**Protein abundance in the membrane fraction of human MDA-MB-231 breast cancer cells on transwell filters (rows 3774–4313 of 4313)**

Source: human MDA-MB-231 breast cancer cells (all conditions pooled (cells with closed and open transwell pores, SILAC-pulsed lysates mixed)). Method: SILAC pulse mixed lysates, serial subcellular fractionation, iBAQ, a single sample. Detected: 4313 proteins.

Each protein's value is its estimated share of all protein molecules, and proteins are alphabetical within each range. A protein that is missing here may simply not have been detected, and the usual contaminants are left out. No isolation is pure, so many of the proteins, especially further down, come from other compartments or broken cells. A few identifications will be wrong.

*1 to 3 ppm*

| gene | annotated in |
| --- | --- |
| AASDHPPT | cytoplasm and cytosol |
| ABCA1 | cell membrane and endosome |
| ABHD17A | cell membrane and endosome membrane |
| ABHD17B | cell membrane and recycling endosome membrane |
| ABI2 | cytoplasm and nucleus |
| ABL2 | cytoplasm and cytoskeleton |
| ABLIM1 | cytoplasm and cytoskeleton |
| ACSS2 | cytoplasm and cytosol |
| ACTR5 | nucleus and cytoplasm |
| AGAP2 | cytoplasm and nucleus |
| AGAP3 | cytoplasm |
| AGPAT5 | endoplasmic reticulum and nucleus |
| AKAP9 | Golgi and cytoplasm |
| ALKBH4 | cytoplasm and nucleus |
| AMBRA1 | endoplasmic reticulum and cytoplasm |
| ANAPC1 |  |
| ANAPC7 | cytoplasm and cytoskeleton |
| ANKRD13A | cell membrane and late endosome |
| ANKRD28 | nucleus and nucleoplasm |
| ANKRD50 | endosome |
| AP1G2 | Golgi and cytoplasmic vesicle membrane |
| AQR | nucleus and nucleoplasm |
| ARHGAP27 | cytoplasm and membrane |
| ARHGAP32 | postsynaptic density and cell projection |
| ARHGAP45 | cytoplasm and cell projection |
| ARMC8 | nucleus and cytoplasm |
| ATF7IP | nucleus |
| ATP13A3 | recycling endosome membrane and early endosome membrane |
| ATP7A | Golgi and cell membrane |
| ATP8B1 | cell membrane and apical cell membrane |
| ATRN | cell membrane and secreted |
| BCR | postsynaptic density and cell projection |
| BLTP3B | cytoplasm and cytosol |
| BRAP | cytoplasm |
| C2orf49 | nucleus |
| C5orf22 |  |
| CACNA2D1 | membrane and cell membrane |
| CALCOCO1 | cytoplasm and nucleus |
| CAMK2G | sarcoplasmic reticulum membrane |
| CAMSAP1 | cytoplasm and cytoskeleton |
| CASKIN2 | cytoplasm |
| CCDC186 |  |
| CCDC85C | cell junction and tight junction |
| CCDC88A | cell membrane and cytoplasm |
| CCDC97 | nucleus |
| CCNA2 | nucleus and cytoplasm |
| CCZ1/CCZ1B | lysosome |
| CDC16 | cytoplasm and cytoskeleton |
| CDC42EP3 | endomembrane system and cytoplasm |
| CDK2 | cytoplasm and cytoskeleton |
| CDR2L |  |
| CDS2 | endoplasmic reticulum |
| CEMIP2 | cell membrane |
| CGGBP1 | nucleus |
| CHAF1B | nucleus and cytoplasm |
| CHD7 | nucleus and nucleolus |
| CHM | cytoplasm and cytosol |
| CKAP2 | cytoplasm and cytoskeleton |
| CLDND1 |  |
| CLIC3 | nucleus and membrane |
| CMIP | nucleus and cytoplasm |
| CNOT10 | cytoplasm and nucleus |
| CNOT2 | cytoplasm and nucleus |
| COL18A1 | secreted and extracellular space |
| COL5A1 | secreted and extracellular space |
| CPSF2 | nucleus |
| CPSF3 | nucleus |
| CRBN | cytoplasm and nucleus |
| CRIM1 | secreted and cell membrane |
| CRNKL1 | nucleus |
| CRTC1 | cytoplasm and nucleus |
| CRTC2 | cytoplasm and nucleus |
| CRYBG3 |  |
| CRYZL1 | early endosome |
| CSNK1A1 | cytoplasm and cytoskeleton |
| CSNK1G1 | cytoplasm |
| CTR9 | nucleus |
| CUL4A |  |
| CXorf38 |  |
| DCAF1 | cytoplasm and nucleus |
| DCAF11 |  |
| DCAF5 |  |
| DCP1A | cytoplasm and p-body |
| DDX19A/DDX19B | cytoplasm and nucleus |
| DENND4C | cytoplasmic vesicle membrane and cell membrane |
| DHRS11 | secreted |
| DHRSX | lipid droplet and secreted |
| DHX29 | cytoplasm |
| DHX36 | nucleus and cytoplasm |
| DHX38 | nucleus |
| DICER1 | cytoplasm and perinuclear region |
| DLG3 |  |
| DLGAP5 | nucleus and cytoplasm |
| DNAH7 | cytoplasm and cytoskeleton |
| DNAJC11 | mitochondrion |
| DNAJC21 | cytoplasm and nucleus |
| DOCK9 | endomembrane system |
| DTX3L | cytoplasm and nucleus |
| EDEM3 | endoplasmic reticulum |
| EEFSEC | cytoplasm and nucleus |
| EFL1 |  |
| EFR3A | cell membrane and cytoplasm |
| ELP3 | cytoplasm and nucleus |
| ENTR1 | cytoplasm and early endosome |
| EPS8 | cytoplasm and cell cortex |
| ERBB2/ERBB4 | cell membrane and cell projection |
| ERCC6L | chromosome and centromere |
| ERGIC1 | endoplasmic reticulum and Golgi |
| ESF1 | nucleus and nucleolus |
| EVI5L |  |
| EYA3 | cytoplasm and nucleus |
| FAM76B | nucleus |
| FAM83H | cytoplasm and cytoskeleton |
| FASTKD2 | mitochondrion |
| FBLIM1 | cell junction and focal adhesion |
| FBXL12 |  |
| FBXO6 | cytoplasm |
| FCHSD1 | cytoplasm and perikaryon |
| FHIP2A |  |
| FICD | endoplasmic reticulum |
| FKBPL |  |
| FMNL3 | cytoplasm and cell membrane |
| FN1 | secreted and extracellular space |
| FNTB |  |
| GALT |  |
| GAN | cytoplasm and cytoskeleton |
| GAS2L1 | cytoplasm and cytoskeleton |
| GCLC |  |
| GGA3 | Golgi and endosome membrane |
| GIGYF1 |  |
| GMIP |  |
| GMPR |  |
| GNL1 |  |
| GORAB | cytoplasm and Golgi |
| GPRIN1 | cell membrane and cell projection |
| GTF2E1 | nucleus |
| GTSE1 | cytoplasm and cytoskeleton |
| HAUS3 | cytoplasm and cytoskeleton |
| HAUS6 | cytoplasm and cytoskeleton |
| HECTD3 | cytoplasm and perinuclear region |
| HELZ2 | cytoplasm |
| HMGCS1 | cytoplasm |
| HNRNPLL |  |
| HOMER3 | cytoplasm and postsynaptic density |
| HOOK2 | cytoplasm and cytoskeleton |
| HPF1 | chromosome and nucleus |
| HSDL1 | mitochondrion |
| HYCC1 | cytoplasm and cytosol |
| IFI35 | cytoplasm and nucleus |
| IL18 | cytoplasm and cytosol |
| IP6K1 | cytoplasm and nucleus |
| IQGAP3 |  |
| IRAK4 | cytoplasm |
| IRF2BP1 | nucleus |
| ITPKC | nucleus and cytoplasm |
| ITSN2 | cytoplasm |
| KAT7 | nucleus and chromosome |
| KCTD3 | cell membrane |
| KCTD9 |  |
| KIF1C | cytoplasm and cytoskeleton |
| KIFC1 | nucleus and cytoplasm |
| LENG8 |  |
| LONP2 | peroxisome |
| LPCAT2 | endoplasmic reticulum and Golgi |
| LRIG2 | cell membrane and cytoplasm |
| LTV1 | cytoplasm |
| MAP3K7 | cytoplasm and cell membrane |
| MAPRE3 | cytoplasm and cytoskeleton |
| MARK3 | cell membrane and cell projection |
| MED8 | nucleus |
| METTL16 | nucleus and cytoplasm |
| METTL2B | cytoplasm |
| MFN1 | mitochondrion and cytoplasm |
| MFSD10 | nucleus and cell membrane |
| MGAT1 | Golgi and cytoplasm |
| MICAL1 | cytoplasm and cytoskeleton |
| MMTAG2 |  |
| MOCS3 | cytoplasm and cytosol |
| MORC2 | nucleus and cytoplasm |
| MOV10 | cytoplasm and p-body |
| MRGBP | nucleus |
| MROH1 | lysosome |
| MTCL1 | lateral cell membrane and apical cell membrane |
| MTMR6 | cytoplasm and endoplasmic reticulum |
| MTOR | lysosome and endoplasmic reticulum |
| MTX3 | mitochondrion |
| MVK | cytoplasm and peroxisome |
| NACC1 | nucleus and cytoplasm |
| NCKIPSD | nucleus |
| NCOA3 | cytoplasm and nucleus |
| NCOA7 | nucleus |
| NCOR2 | nucleus |
| NCSTN | membrane and cytoplasmic vesicle membrane |
| NDEL1 | cytoplasm and cytoskeleton |
| NEDD4 | cytoplasm and nucleus |
| NEMF | cytoplasm and cytosol |
| NFX1 | nucleus |
| NHS | apical cell membrane and cell projection |
| NLE1 | nucleus and nucleolus |
| NMT2 | cytoplasm and membrane |
| NOTCH1 | cell membrane and late endosome membrane |
| NSUN5 | nucleus and nucleolus |
| NT5C | cytoplasm |
| NT5C2 | cytoplasm and cytosol |
| NTPCR |  |
| NUP133 | nucleus and nuclear pore complex |
| OGFOD1 | cytoplasm and nucleus |
| OPHN1 | postsynapse and presynapse |
| OSBPL11 | late endosome membrane and Golgi |
| OSBPL2 | cytoplasm and cytosol |
| OSBPL5 | endoplasmic reticulum |
| OSMR | membrane |
| PARP10 | nucleus and nucleolus |
| PATL1 | cytoplasm and p-body |
| PCIF1 | nucleus |
| PDGFRB | cell membrane and cytoplasmic vesicle |
| PDK1 | mitochondrion |
| PI4KA | cytoplasm and cell membrane |
| PIAS2/PIAS1 | nucleus and pml body |
| PIEZO1 | endoplasmic reticulum and cell membrane |
| PIGR | cell membrane and secreted |
| PIH1D1 | nucleus |
| PKP3 | nucleus and cell junction |
| PLD1 | cytoplasm and perinuclear region |
| PLEKHA6 |  |
| POLA1 | nucleus and cytoplasm |
| POLE | nucleus |
| POLR1F | nucleus and nucleolus |
| POU2F1 | nucleus |
| PPIE | nucleus |
| PPP1R3D |  |
| PPP4R3B | cytoplasm and cytoskeleton |
| PRIM2 |  |
| PRKAG1 |  |
| PRMT7 | cytoplasm and cytosol |
| PSD3 | cell membrane and cell projection |
| PSMG2 | nucleus |
| PXK | cytoplasm and cell membrane |
| RABGAP1 | cytoplasm and cytosol |
| RABGEF1 | cytoplasm and early endosome |
| RABGGTA |  |
| RAPGEF6 | cytoplasm and cell membrane |
| RASA3 | cell membrane |
| RBFOX2 | nucleus and cytoplasm |
| RBM4 | nucleus and nucleolus |
| RBM47 | nucleus and cytoplasm |
| RBM4B | nucleus and nucleolus |
| RBSN | cell membrane and early endosome membrane |
| RFX1 | nucleus |
| RHOF | cell membrane and cytoplasm |
| RIOK1 | cytoplasm and cytosol |
| RIOK3 | cytoplasm |
| RNF2 | nucleus and cytoplasm |
| RNF31 | cytoplasm |
| RNGTT | nucleus |
| RPP25 | nucleus and nucleolus |
| RPS6KA3 | nucleus and cytoplasm |
| RPTOR | lysosome and cytoplasm |
| RTCA | nucleus and nucleoplasm |
| RTKN |  |
| RUBCN | late endosome and lysosome |
| RUSC1 | cytoplasm and nucleus |
| SACS | cytoplasm |
| SBNO1 | nucleus |
| SCAF8 | nucleus |
| SCLY | cytoplasm and cytosol |
| SEC24D | cytoplasmic vesicle and copii-coated vesicle membrane |
| SELENBP1 | nucleus and cytoplasm |
| SERPINB8 | cytoplasm |
| SH3RF1 | cytoplasm and perinuclear region |
| SH3RF3 |  |
| SHOC2 | cytoplasm and nucleus |
| SHPRH |  |
| SIPA1 | nucleus and cytoplasm |
| SIPA1L3 | apical cell membrane |
| SKA1 | cytoplasm and cytoskeleton |
| SLC4A7 | basolateral cell membrane and apical cell membrane |
| SMG5 | cytoplasm and nucleus |
| SMG8 |  |
| SMURF2 | nucleus and cytoplasm |
| SMYD2 | cytoplasm and cytosol |
| SNX18 | endomembrane system and endosome membrane |
| SORBS2 | cytoplasm and perinuclear region |
| SORBS3 | cell junction and cytoplasm |
| SPIRE1 | cytoplasm and cytoskeleton |
| SRGAP2 | cell membrane and cell projection |
| SSH1 | cytoplasm and cytoskeleton |
| STARD13 | cytoplasm and membrane |
| STAT5B | cytoplasm and nucleus |
| STAU2 | cytoplasm and nucleus |
| STK11IP | cytoplasm |
| STK3 | cytoplasm and nucleus |
| STX2 | membrane |
| SUCO | rough endoplasmic reticulum membrane |
| SUGP1 | nucleus |
| TAB3 |  |
| TACC2 | cytoplasm and nucleus |
| TANK | cytoplasm |
| TAOK2 | cytoplasmic vesicle membrane and cytoplasm |
| TASOR2 |  |
| TDP1 | nucleus and cytoplasm |
| TDRD3 | cytoplasm and nucleus |
| TDRP | nucleus and cytoplasm |
| TERF2IP | nucleus and cytoplasm |
| TLK2 | nucleus and nucleoplasm |
| TMEM214 | endoplasmic reticulum |
| TMEM63B | cell membrane and endoplasmic reticulum |
| TONSL | nucleus and chromosome |
| TRAPPC11 | Golgi |
| TRAPPC9 | Golgi and endoplasmic reticulum |
| TRIM24 | nucleus and cytoplasm |
| TRIO | cytoplasm and cell projection |
| TRIP12 | nucleus and nucleoplasm |
| TRIT1 | mitochondrion and cytoplasm |
| TRMT13 |  |
| TRMT2A | cytoplasm and cytosol |
| TSPYL5 |  |
| TTC17 | cytoplasm and cell membrane |
| TTK |  |
| TTN | cytoplasm and nucleus |
| TUBB1 | cytoplasm and cytoskeleton |
| TUT7 | cytoplasm |
| TYMP |  |
| UBAC2 | endoplasmic reticulum |
| UBR1 | cytoplasm and cytosol |
| USE1 | endoplasmic reticulum |
| USP16 | nucleus and cytoplasm |
| USP47 | cytoplasm |
| UVRAG | late endosome and lysosome |
| VPS11 | endosome and late endosome membrane |
| VPS13A | mitochondrion and endoplasmic reticulum |
| VPS13C | mitochondrion and lipid droplet |
| VPS37B | late endosome membrane |
| VPS50 | recycling endosome and membrane |
| WASH3P/WASH2P/WASHC1/… | early endosome and early endosome membrane |
| WASHC5 | cytoplasm and cytosol |
| WDR45 | preautophagosomal structure and cytoplasm |
| WNK1 | cytoplasm and nucleus |
| WWP2 | nucleus |
| XRCC1 | nucleus and chromosome |
| XXYLT1 | endoplasmic reticulum |
| YTHDF1 | cytoplasm and p-body |
| ZC3H18 | nucleus |
| ZC3HAV1L |  |
| ZDHHC20 | Golgi and cell membrane |
| ZEB1 | nucleus |
| ZGPAT | nucleus |

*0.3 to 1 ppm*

| symbol | annotated in |
| --- | --- |
| ABTB2 |  |
| AFAP1 | cytoplasm and cytoskeleton |
| AFF4 | nucleus and chromosome |
| AGL | cytoplasm |
| AKT1 | cytoplasm and nucleus |
| ANK1 | cytoplasm and cytoskeleton |
| ANKRD27 | early endosome and late endosome |
| ANKZF1 | cytoplasm |
| ARAP3 | cytoplasm and cytoskeleton |
| ARHGAP12 |  |
| ARHGAP21 | Golgi and cell junction |
| ARHGEF11 | cytoplasm and membrane |
| ARHGEF17 |  |
| ARHGEF4 |  |
| ATG2B | preautophagosomal structure membrane and lipid droplet |
| ATRIP | nucleus |
| ATRX | nucleus and chromosome |
| B0V1E9 |  |
| BIRC6 | Golgi and endosome |
| BLTP2 | cell membrane and endoplasmic reticulum |
| BMP2K | nucleus |
| BMS1 | nucleus and nucleolus |
| BUB1B | cytoplasm and nucleus |
| C6orf132 |  |
| CAMSAP2 | cytoplasm and cytoskeleton |
| CCDC102A |  |
| CEMIP | nucleus and cytoplasm |
| CENPF | cytoplasm and perinuclear region |
| CEP131 | cytoplasm and cytoskeleton |
| CEP170B | cytoplasm and cytoskeleton |
| CEP250 | cytoplasm and perinuclear region |
| CIT | cytoplasm |
| CTPS2 |  |
| CTU2 | cytoplasm |
| CUL2 | nucleus |
| CUL5 | nucleus |
| DCAF10 |  |
| DDR1 | cell membrane and secreted |
| DDX60 | cytoplasm |
| DENND1A | cytoplasmic vesicle and clathrin-coated vesicle membrane |
| DHX35 |  |
| DIS3L | cytoplasm |
| DIS3L2 | cytoplasm and p-body |
| DLG5 | cell junction and cell membrane |
| E7EPM0 |  |
| ELP2 | cytoplasm and nucleus |
| EML3 | cytoplasm and cytoskeleton |
| EPG5 | cytoplasm and perinuclear region |
| FAM111A | nucleus and chromosome |
| FAM120B | nucleus |
| FCHO2 | membrane and clathrin-coated pit |
| FILIP1L | cytoplasm and membrane |
| FMN1 | nucleus and cytoplasm |
| GCFC2 | nucleus and nucleoplasm |
| GEMIN4 | cytoplasm and nucleus |
| GINS3 | nucleus and chromosome |
| HDAC3 | nucleus and chromosome |
| HDAC7 | nucleus and cytoplasm |
| HECTD1 |  |
| HERC2 | cytoplasm and cytoskeleton |
| IFT172 | cell projection and cilium |
| INTS3 | nucleus and cytoplasm |
| INTS7 | nucleus and chromosome |
| KDM3A | cytoplasm and nucleus |
| KDM5C/KDM5D | nucleus |
| KEAP1 | cytoplasm and nucleus |
| KIAA1671 |  |
| KIDINS220 | membrane and late endosome |
| KIF13A | cytoplasm and cytoskeleton |
| KIF14 | nucleus and cytoplasm |
| KIF15 | cytoplasm and cytoskeleton |
| KIF1B | cytoplasm and cytoskeleton |
| KIF21A | cytoplasm and cytoskeleton |
| KIF3B | cytoplasm and cytoskeleton |
| KLHL22 | cytoplasm and cytosol |
| KNTC1 | cytoplasm and nucleus |
| LIG4 | nucleus |
| LRRC8C | cell membrane and endoplasmic reticulum |
| LRSAM1 | cytoplasm |
| MAP3K20 | cytoplasm and nucleus |
| MAP4K2 | cytoplasm and basolateral cell membrane |
| MAP7D3 | cytoplasm and cytoskeleton |
| MARK2 | cell membrane and cytoplasm |
| MED24 | nucleus |
| MET | membrane and secreted |
| MICAL3 | cytoplasm and cell cortex |
| MICALL1 | recycling endosome membrane and late endosome membrane |
| MINK1/TNIK | cytoplasm and postsynaptic density |
| MIOS | lysosome |
| MPDZ | cell membrane and apical cell membrane |
| MTMR3 | cytoplasm and cytosol |
| MYO1E | cytoplasm and cytoskeleton |
| NAA25 | cytoplasm |
| NAV1 | cytoplasm and cytoskeleton |
| NEURL4 | cytoplasm and cytoskeleton |
| NLRP2 | cytoplasm |
| NT5DC1 |  |
| OAS3 | cytoplasm and nucleus |
| PAK1 | cytoplasm and cell junction |
| PALS1 | Golgi and cell membrane |
| PAXIP1 | nucleus and chromosome |
| PDE4DIP | Golgi and cytoplasm |
| PDPK1 | cytoplasm and nucleus |
| PDZD8 | endoplasmic reticulum |
| PHKB | cell membrane |
| PHRF1 |  |
| PKP1 | cell junction and desmosome |
| PLEKHA7 | cell junction and adherens junction |
| PPFIBP1 | cytoplasm and cell cortex |
| PPP2R3A |  |
| PPP2R5A | cytoplasm and nucleus |
| PTK2B | cytoplasm and perinuclear region |
| RALGAPA1 | cytoplasm and nucleus |
| RALGPS2 | cytoplasm and cell membrane |
| RAPGEF1 | early endosome |
| RAPGEF2 | cytoplasm and perinuclear region |
| RASAL2 |  |
| RB1CC1 | nucleus and cytoplasm |
| RC3H1/RC3H2 | cytoplasm and p-body |
| RELCH | recycling endosome and Golgi |
| RNF123 | cytoplasm |
| SAAL1 | nucleus |
| SBF1 | cytoplasm and perinuclear region |
| SCAF1 | nucleus |
| SETDB1 | nucleus and cytoplasm |
| SH3PXD2A | cytoplasm and cell projection |
| SHROOM1 | cytoplasm and cytoskeleton |
| SIK3 | cytoplasm |
| SIPA1L1 | cytoplasm and cytoskeleton |
| SMARCAL1 | nucleus |
| SOWAHC |  |
| SPAG5 | cytoplasm and cytoskeleton |
| SPAST | membrane and endoplasmic reticulum |
| SSH2 | cytoplasm and cytoskeleton |
| SSH3 | cytoplasm and cytoskeleton |
| SYNC | cytoplasm and perinuclear region |
| SYNE2 | nucleus and sarcoplasmic reticulum membrane |
| SYNJ1 | cytoplasm and perinuclear region |
| TANC1 | postsynaptic density |
| TANGO6 | membrane |
| TAX1BP1 | cytoplasm and mitochondrion |
| TBC1D23 | Golgi and cytoplasmic vesicle |
| TBC1D2B | early endosome |
| TBC1D9B | membrane |
| TDRD7 | cytoplasm |
| THBS4 | endoplasmic reticulum and sarcoplasmic reticulum |
| TLN2 | cytoplasm and cell junction |
| TMEM201 | nucleus and cytoplasm |
| TNPO2 | cytoplasm and nucleus |
| TRAF2 | cytoplasm |
| TSC1 | lysosome and cytoplasm |
| TTF2 | cytoplasm and nucleus |
| TUBGCP4 | cytoplasm and cytoskeleton |
| TUBGCP6 | cytoplasm and cytoskeleton |
| UPF2 | cytoplasm and perinuclear region |
| USP24 |  |
| USP32/USP6 | Golgi |
| USP34 |  |
| USP40 |  |
| USP48 | cytoplasm and nucleus |
| USP6NL | Golgi and cytoplasmic vesicle |
| VPS39 | cytoplasm and lysosome |
| WASHC4 | early endosome |
| WDR26 | cytoplasm and nucleus |
| WDR47 | cytoplasm and cytoskeleton |
| WDR6 | cytoplasm |
| WWC1 | cytoplasm and perinuclear region |
| WWC3 | cytoplasm and cytosol |
| XPO4 | cytoplasm and nucleus |
| XRN1 | cytoplasm |
| YTHDC2 | cytoplasm and perinuclear region |
| ZFYVE16 | cytoplasm and early endosome membrane |
| ZNF800 | nucleus |
| ZNFX1 | mitochondrion and cytoplasm |
| ZNHIT2 |  |

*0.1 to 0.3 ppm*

| gene name | annotated in |
| --- | --- |
| ANK2 | cytoplasm and cytoskeleton |
| CEP290 | cytoplasm and cytoskeleton |
| COL12A1 | secreted and extracellular space |
| DHX57 |  |
| DOCK1 | cytoplasm and membrane |
| DOP1B | early endosome membrane and Golgi |
| HECTD4 | membrane |
| HTT | cytoplasm and nucleus |
| ITPR2 | endoplasmic reticulum and cytoplasmic vesicle |
| MYO9A | membrane and cytoplasm |
| PLD2 | cell membrane |
| PPP6R2 | cytoplasm |
| SMG1 | nucleus and cytoplasm |
| TOP3A | mitochondrion |
| TUT4 | nucleus and cytoplasm |
| VIRMA | nucleus and nucleoplasm |
| WDFY3 | nucleus and cytoplasm |

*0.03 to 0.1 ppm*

| gene name | annotated in |
| --- | --- |
| MYCBP2 | nucleus and cell projection |